TSPYL2 Testis-specific Y-encoded-like protein 2 in Homo sapiens

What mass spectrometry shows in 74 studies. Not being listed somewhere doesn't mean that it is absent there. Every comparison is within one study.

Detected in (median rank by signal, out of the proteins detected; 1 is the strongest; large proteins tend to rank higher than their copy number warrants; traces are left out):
germinal vesicle oocytes	#680 of 6000 (1 study)
2-cell embryo	#1200 of 6100 (1 study)
Flp-In T-REx 293 cells	#1800 of 8300 (1 study)
blastocyst	#1700 of 5800 (1 study)
22Rv1 cells	#2100 of 4200 (4 studies, 290 to 4000)
AGS cells	#2600 of 5200 (2 studies, 2400 to 2900)
PC-3 cells	#3200 of 7700 (2 studies, 2400 to 4000)
OCI-Ly1 cells	#3500 of 7900 (1 study)
HEK293T cells	#3900 of 7800 (2 studies, 3700 to 4100)
lymphoma cell lines	#4300 of 9100 (1 study)
IMR-90 cells	#4100 of 8100 (1 study)
SW480 cells	#4000 of 6900 (3 studies, 3000 to 4700)
HEK293 cells	#4100 of 6500 (4 studies, 2600 to 4800)
HepG2 cells	#4300 of 6200 (1 study)
KM12SM cells	#4500 of 6700 (1 study)
NCI-H660 cells	#5500 of 9500 (1 study)
Flp-In 293 cells	#5000 of 7700 (1 study)
mesenchymal stem cells	#4700 of 6800 (1 study)
SW620 cells	#4700 of 6800 (1 study)
prostate cancer cells	#5600 of 9600 (1 study)
cultured cancer cells	#5200 of 8300 (1 study)
Huh7 cells	#5000 of 7400 (1 study)
induced pluripotent stem cells	#5200 of 7700 (1 study)
HEK293 Flp-In cells	#5600 of 8400 (1 study)
1321N1 cells	#6900 of 11000 (1 study)

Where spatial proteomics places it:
nucleus	NCI-H1568 cells, NCI-H1975 cells, NCI-H2009 cells, NCI-H727 cells, Flp-In 293 cells

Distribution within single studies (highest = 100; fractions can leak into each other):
BT-549 cells 100, HCC1187 cells 95, HCC1569 cells 72, HCC1937 cells 70, down to SK-BR-3 cells 51
TANOUE cells 100, PEER cells 84, NALM-16 cells 77, Kasumi-2 cells 76, down to DND-41 cells 20
HEK293T cells 100, Jurkat cells 61, CAL-33 cells 34, SK-N-AS cells 30

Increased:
long-term zinc treatment vs untreated [human 22Rv1 prostate cancer cells]: 1.8× (n=3)
22Rv1 prostate cancer cells vs benign RWPE-1 cells, both in MEM [human 22Rv1 prostate cancer cells vs human RWPE-1 benign prostate epithelial cells]: 3.2× (n=3)
alpha variant SARS-CoV-2 (7 days) vs not infected [human Calu-3 lung adenocarcinoma cells]: 1.3× (n=3)
covalent PIN1 inhibitor CL41 vs DMSO [cultured human cells]: 1.9× (n=2)
covalent PIN1 inhibitor CL71 vs DMSO [cultured human cells]: 1.5× (n=2)
TGFB1 (10 ng/mL, 48 h) vs untreated [human HCCLM3 hepatocellular carcinoma cells]: 2.3× (n=3)
auxin-induced UPF1 depletion (6 h) vs DMSO [human HCT116 cells with auxin-inducible degron-tagged UPF1]: 2× (n=4)
auxin-induced UPF1 depletion (12 h) vs DMSO [human HCT116 cells with auxin-inducible degron-tagged UPF1]: 3.6× (n=3)
auxin-induced UPF1 depletion (15 h) vs DMSO [human HCT116 cells with auxin-inducible degron-tagged UPF1]: 3.3× (n=5)
auxin-induced UPF1 depletion (18 h) vs DMSO [human HCT116 cells with auxin-inducible degron-tagged UPF1]: 3.3× (n=5)
auxin-induced UPF1 depletion (24 h) vs DMSO [human HCT116 cells with auxin-inducible degron-tagged UPF1]: 5.4× (n=4)
heat shock vs control [crude chromatin fraction of human HEK293 cells]: 3.1× (n=3)
heat shock followed by recovery vs control [crude chromatin fraction of human HEK293 cells]: 3.3× (n=3)
hypoxia (1% O2, 1 week) vs normoxia (21% O2) [human HEK293 wild-type cells]: 1.9× (n=3)
MLN4924 (2 µM, 6 h) vs DMSO [human HEK293T cells]: 2.7× (n=3)
MLN4924 (2 µM, 24 h) vs DMSO [human HEK293T cells]: 4.1× (n=3)
chronic heat stress 39 °C for 1 day vs 37 °C, wild type [human HEK293T cells]: 6.6× (n=3)
chronic heat stress 39 °C for 4 days vs 37 °C, Hsp90α knockout [human HEK293T cells]: 3.5× (n=3)
MG132 vs DMSO in complete medium [human HEK293T cells]: 1.9× (n=4)
MLN4924 vs DMSO in complete medium [human HEK293T cells]: 2.2× (n=4)
MG132 vs DMSO in cysteine-free medium [human HEK293T cells]: 2.2× (n=4)
MLN4924 vs DMSO in cysteine-free medium [human HEK293T cells]: 2.1× (n=4)
Torin2 (24 h) vs DMSO [human HMC3 microglial cells]: 1.7× (n=3)
elesclomol with CuCl2 vs vehicle (DMSO) [human HT-1080 fibrosarcoma cells]: 10× (n=3)
dengue virus 2 infection vs mock, in empty-vector control cells [human Huh7.5 hepatoma cells transduced with lentivirus]: quantified only in control DENV (n=5)
DMAG-17 (3 days) vs untreated [proliferative early-passage human IMR90 lung fibroblasts]: 4× (n=3)
Ngn2-induced neurons (18 days) vs hiPSCs [human hiPSC-derived Ngn2-induced neurons vs human hiPSCs]: quantified only in iN neurons (n=2)
LNCaP prostate cancer cells vs benign RWPE-1 cells, both in MEM [human LNCaP prostate cancer cells vs human RWPE-1 benign prostate epithelial cells]: 1.6× (n=3)
10 nM R1881 vs ethanol vehicle [human LNCaP cells grown in charcoal-stripped serum medium]: 3.4× (n=3)
squamous cell carcinoma vs adenocarcinoma [early-stage non-small cell lung cancer tumours]: 1.4× (n=32)
long-term estrogen deprivation vs parental regular medium [human MCF7 breast cancer cells]: 2.5× (n=3)
wild-type FLI1 overexpression vs empty vector [human MEG-01 megakaryoblastic cells]: 1.9× (n=4)
differentiation time point 10 vs time point 1 [human iPSC-derived patterned motor neurons]: 6.1× (n=2)
PS-341 (bortezomib, 24 h) vs untreated [naive T cells from human blood, rested in culture for 24 h]: quantified only in Naive PS-341 (n=3)
5 uM brequinar (7 days) vs DMSO [human PaTu-8902 pancreatic cancer cells]: 1.8× (n=3)
5 uM brequinar (24 h) vs DMSO [human PaTu-8988T pancreatic cancer cells]: 1.9× (n=3)
compound T (48 h) vs DMSO [human PC3 cells]: 3.7× (n=3)
10 µM TBBPA vs DMSO (8 days) [in vitro differentiated human SGBS adipocytes]: quantified only in TBBPA 10 µM 8d (n=4)
differentiated vs undifferentiated, wild type [human SH-SY5Y neuroblastoma cells]: quantified only in Diff WT (n=3)
4 days vs 0 min of differentiation [human pluripotent stem cells differentiating into cerebral organoids]: 1.6× (n=4)
DON vs untreated [human U1 promonocytic cells latently infected with HIV-1]: 2.2× (n=3)
DON plus prostratin vs untreated [human U1 promonocytic cells latently infected with HIV-1]: 2.3× (n=3)
temozolomide for 3 days vs untreated [human U251 glioblastoma cells under continuous temozolomide treatment]: 1.7× (n=5)
temozolomide for 6 days vs untreated [human U251 glioblastoma cells under continuous temozolomide treatment]: 1.7× (n=5)
temozolomide for 10 days vs untreated [human U251 glioblastoma cells under continuous temozolomide treatment]: 1.5× (n=5)

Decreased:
PeS-9 (4 µM, 48 h) vs DMSO vehicle [human 22Rv1 prostate cancer cells]: 1.5× (n=3)
PTGES3 CRISPRi knockdown vs control sgRNA [human 22Rv1 prostate cancer cells expressing CRISPRi]: 3.6× (n=3)
100 µM vemurafenib vs DMSO control (1 h) [cultured human dermal microvascular endothelial cells from foreskin]: 3.3× (n=3)
COX6B1 knockout vs wild type [human HEK293 cells]: 2.7× (n=3)
ATP5F1B knockout vs wild type [human HEK293 cells]: 2.6× (n=3)
narciclasine (24 h) vs DMSO [human HMC3 microglial cells]: 1.7× (n=3)
day 2 vs day 0 of neuronal differentiation [H9 human embryonic stem cells differentiating into induced neurons by NGN2 induction]: 1.9× (n=2)
day 6 vs day 0 of neuronal differentiation [H9 human embryonic stem cells differentiating into induced neurons by NGN2 induction]: 1.5× (n=2)
day 12 vs day 0 of neuronal differentiation [H9 human embryonic stem cells differentiating into induced neurons by NGN2 induction]: 1.4× (n=2)
day 14 of neuronal induction vs undifferentiated iPSCs [human iPSC-derived cells carrying doxycycline-inducible NGN2, cultured feeder-free]: quantified only in iPSC (n=3)
day 17 of differentiation vs day 0 [human induced pluripotent stem cells differentiated into keratinocytes in culture]: 2.8× (n=5)
PC3 prostate cancer cells vs benign RWPE-1 cells, both in MEM [human PC3 prostate cancer cells vs human RWPE-1 benign prostate epithelial cells]: quantified only in RWPE-1 MEM (n=3)

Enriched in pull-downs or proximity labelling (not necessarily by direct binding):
GFP-ELOF1 pull-down vs GFP alone, untreated [GFP pull-downs from chromatin-enriched fractions of human cells]: quantified only in ELOF1 (n=4)
GFP-ELOF1 pull-down vs GFP alone, after UV [GFP pull-downs from chromatin-enriched fractions of human cells]: quantified only in ELOF1 UV (n=4)
mutant GFP-ELOF1 pull-down vs GFP alone, untreated [GFP pull-downs from chromatin-enriched fractions of human cells]: quantified only in ELOF1 mutant (n=4)
mutant GFP-ELOF1 pull-down vs GFP alone, after UV [GFP pull-downs from chromatin-enriched fractions of human cells]: quantified only in ELOF1 mutant UV (n=4)
guanidine-extracted ECM-enriched fraction vs tissue lysis buffer soluble fraction [engineered vascular tissues (fibrin-based 3D hydrogels) from primary human aortic smooth muscle cells, deglycosylated]: 5.5× (n=7)
N-terminally FLAG-HA-tagged FAM98A pull-down vs parental cells without construct [anti-FLAG pull-downs from human HEK Flp-In T-REx 293 cells]: 2.9× (n=3)
INTS13 C-terminal deletion pull-down vs GFP control, normal growth [tandem affinity purifications from human HEK Flp-In cells]: 67× (n=4)
INTS13 C-terminal deletion pull-down vs GFP control, glucose starvation [tandem affinity purifications from human HEK Flp-In cells]: 120× (n=4)
INTS13 C-terminal deletion pull-down vs GFP control, EGF stimulation [tandem affinity purifications from human HEK Flp-In cells]: 270× (n=4)
INTS13 C-terminal deletion pull-down vs GFP control, heat stress [tandem affinity purifications from human HEK Flp-In cells]: 300× (n=4)
H1.2 pull-down vs empty beads [Strep-Tactin pull-downs from human HEK293T cell lysate]: quantified only in H1.2 (n=3)
H1.2 pull-down vs beads only [Strep-tag pull-downs from human HEK293T cell lysate with recombinant H1.2 bait vs Strep-tag pull-downs from human HEK293T cell lysate with no bait protein]: quantified only in H1.2 wild-type (n=3)
CXXC1 pull-down vs IgG control [anti-IgG, anti-CXXC1 and anti-SETD1 immunoprecipitations from human multiple myeloma cells]: quantified only in CXXC1 IP (n=4)

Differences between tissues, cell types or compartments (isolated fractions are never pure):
PC3 vs 22RV1 cells, both vehicle controls in full medium [Homo sapiens]: 13× lower (n=2)

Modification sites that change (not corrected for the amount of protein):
S16 phosphorylation (Q9H2G4): Salmonella infection (30 min) vs uninfected [human HCT116 cells]: 2.3× lower (n=3)
S16 phosphorylation (Q9H2G4): Salmonella infection (2 h) vs uninfected [human HCT116 cells]: 2.7× lower (n=3)
S16 phosphorylation (Q9H2G4): activation for 6 h vs unstimulated [human Jurkat T cells]: 1.9× higher (n=3)
S16 phosphorylation (Q9H2G4): ETC-159 (56 h) vs vehicle [orthotopic xenograft tumours of human HPAF-II pancreatic cancer cells in NSG mice]: 1.7× higher (n=5)
S20 phosphorylation (Q9H2G4): MRTX1257 (24 h) vs DMSO [human MIA PaCa-2 pancreatic cancer cells]: 1.9× higher (n=4)